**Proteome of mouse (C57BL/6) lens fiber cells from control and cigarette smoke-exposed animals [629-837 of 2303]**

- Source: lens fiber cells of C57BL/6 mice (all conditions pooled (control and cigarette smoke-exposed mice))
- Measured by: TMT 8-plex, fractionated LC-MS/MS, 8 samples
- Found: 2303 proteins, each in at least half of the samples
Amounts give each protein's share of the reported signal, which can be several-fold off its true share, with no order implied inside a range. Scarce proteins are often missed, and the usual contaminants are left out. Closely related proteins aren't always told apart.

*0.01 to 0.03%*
- 181
- Abcf1 [Q6P542]
- Actr10 [Q9QZB7]
- Actr3 [Q99JY9]
- Acy1 [A0A0R4J050]
- Adk [P55264]
- Ahcyl2 [F8WGT1]
- Akr7a2 [Q8CG76]
- Alox15 [P39654]
- Anxa7 [A0A2C9F2D2]
- Ap2b1 [Q9DBG3]
- Ap2s1 [P62743]
- Apeh [Q8R146]
- Aprt [P08030]
- Arf4 [P61750]
- Arih1 [Q9Z1K5]
- Arpc3 [Q9JM76]
- Arpc5 [Q9CPW4]
- Arrb1 [J3QNU6]
- As3mt [Q91WU5]
- Atp2a2 [O55143]
- Atp5f1a [Q03265]
- Atp5f1b [P56480]
- Atp6v1e1 [P50518]
- Atp6v1h [Q8BVE3]
- Bin1 [Q6P1B9]
- Bpgm [P15327]
- Btf3l4 [Q9CQH7]
- Cadm1 [E9PYN1]
- Calr [P14211]
- Camk2g [A0A2I3BQP6]
- Canx [P35564]
- Capn1 [O35350]
- Capza1 [P47753]
- Capza2 [P47754]
- Cd44 [A2APM2]
- Ces5a [Q6AW46]
- Chordc1 [Q9D1P4]
- Cmpk1 [A0A0R4J093]
- Cnrip1 [Q5M8N0]
- Copg2 [Q9QXK3]
- Coro1c [Q9WUM4]
- Cox4i1 [P19783]
- Csad [Q9DBE0]
- Csrp1 [P97315]
- Ctnna1 [P26231]
- Ctps2 [P70303]
- Cxadr [P97792]
- Cyb5r3 [Q9DCN2]
- Cyfip1 [Q7TMB8]
- Dbn1 [Q9QXS6]
- Ddah2 [Q99LD8]
- Ddx3x [Q62167]
- Dhx9 [E9QNN1]
- Dnajb2 [Q9QYI5]
- Dnajc13 [D4AFX7]
- Dnase2b [Q9QY48]
- Dpysl5 [Q9EQF6]
- Dst [S4R1P5]
- Dync1i1 [O88485]
- Dync1li2 [Q6PDL0]
- Eef1b [O70251]
- Eif1ax [Q8BMJ3]
- Eif3g [Q9Z1D1]
- Eif4e [P63073]
- Eif4g3 [A0A0N4SVL0]
- Epb41l3 [A7YY80]
- Farsa [Q8C0C7]
- Fhl1 [A2AEX6]
- Fkbp4 [P30416]
- Fn3k [Q9ER35]
- Fscn1 [Q61553]
- Ftl1 [P29391]
- Galk1 [Q9R0N0]
- Ganab [Q8BHN3]
- Gclm [O09172]
- Get3 [O54984]
- Gmfb [A0A2I3BPS1]
- Gnl1 [P36916]
- Gnpda2 [Q9CRC9]
- Got1 [P05201]
- Got2 [P05202]
- Gsr [P47791]
- Gsta4 [P24472]
- Hist2h3c1 [A0A1W2P768]
- Hk2 [O08528]
- Hlcs [A0A2I3BPG4]
- Hnrnpab [Q20BD0]
- Igbp1 [Q61249]
- Ilk [O55222]
- Inf2 [E9QLA5]
- Ipo8 [Q7TMY7]
- Ipo9 [Q91YE6]
- Kpna3 [O35344]
- Kpna6 [O35345]
- Lgals3 [P16110]
- Lima1 [Q9ERG0]
- Map2k2 [Q63932]
- Mapre1 [Q61166]
- Mob3b [Q8VE04]
- Mpi [Q924M7]
- Mtor [Q9JLN9]
- Mvp [E9Q3X0]
- Myl12b [Q3THE2]
- Naxd [K3W4M4]
- Ndufa4 [Q62425]
- Nek7 [Q9ES74]
- Ngef [E9QK62]
- Nisch [Q80TM9]
- Nit1 [Q8VDK1]
- Nmt1 [O70310]
- Nol3 [Q9D1X0]
- Nploc4 [P60670]
- Nras [P08556]
- Nsf [P46460]
- Nudt16l1 [Q8VHN8]
- Nudt2 [P56380]
- Nudt3 [Q9JI46]
- Nudt4 [Q8R2U6]
- Nutf2 [P61971]
- Oplah [Q8K010]
- Osbp [Q3B7Z2]
- Pacsin2 [Q9WVE8]
- Pafah1b3 [Q61205]
- Palm [Q9Z0P4]
- Pbld1 [K3W4L7]
- Pcbd1 [P61458]
- Pcbp2 [B2M1R7]
- Pde6d [O55057]
- Pdlim5 [D9J302]
- Pef1 [Q8BFY6]
- Pfas [Q5SUR0]
- Pfdn1 [Q9CQF7]
- Pls3 [B1AX58]
- Ppib [P24369]
- Ppp1r7 [Q3UM45]
- Ppp2cb [P62715]
- Ppp2r2a [Q6P1F6]
- Prkag1 [O54950]
- Prmt1 [Q9JIF0]
- Prmt5 [A0A0R4J049]
- Prps1l3 [G3UXL2]
- Prps2 [Q9CS42]
- Psma2 [P49722]
- Psmd14 [O35593]
- Psmd4 [O35226]
- Psmd5 [Q8BJY1]
- Ptgr2 [Q8VDQ1]
- Ptpa [P58389]
- Purb [O35295]
- Rab10 [P61027]
- Rab18 [P35293]
- Rad23a [P54726]
- Rala [P63321]
- Ranbp1 [P34022]
- Rangap1 [P46061]
- Rbbp7 [Q60973]
- Rheb [Q921J2]
- Rpl15 [Q9CZM2]
- Rpl17 [Q9CPR4]
- Rpl19 [P84099]
- Rpl22 [P67984]
- Rpl27 [P61358]
- Rpl8 [P62918]
- Rplp2 [P99027]
- Rps14 [P62264]
- Rps16 [P14131]
- Rps17 [P63276]
- Rps24 [P62849]
- Rps25 [P62852]
- Rps28 [P62858]
- Rraga [Q80X95]
- Rragc [Q99K70]
- Rras [P10833]
- Ruvbl2 [Q9WTM5]
- Sdsl [Q8R238]
- Sec31a [Q3UPL0]
- Sepsecs [Q6P6M7]
- Sept8 [B1AQZ0]
- Septin2 [P42208]
- Serpinb6b [O08804]
- Sh3glb2 [Q8R3V5]
- Slc25a3 [G5E902]
- Snx6 [Q6P8X1]
- Spart [Q8R1X6]
- Srm [Q64674]
- Stard10 [E9PVP0]
- Stmn1 [P54227]
- Strap [Q9Z1Z2]
- Syncrip [A0A0R4J259]
- Tagln2 [Q9WVA4]
- Tars1 [Q9D0R2]
- Tbce [Q8CIV8]
- Tkfc [Q8VC30]
- Tpm3 [E9Q7Q3]
- Tpmt [A0A0R4J018]
- Tsn [Q62348]
- Tsnax [Q9QZE7]
- Ttll12 [Q3UDE2]
- Tuba4a [A0A0A0MQA5]
- Txnl1 [Q8CDN6]
- Txnrd1 [Q9JMH6]
- Uba6 [Q8C7R4]
- Ube2m [P61082]
- Ufc1 [Q9CR09]
- Wars1 [P32921]
- Wdsub1 [Q9D0I6]
- Wipi2 [Q80W47]
- Ywhab [Q9CQV8]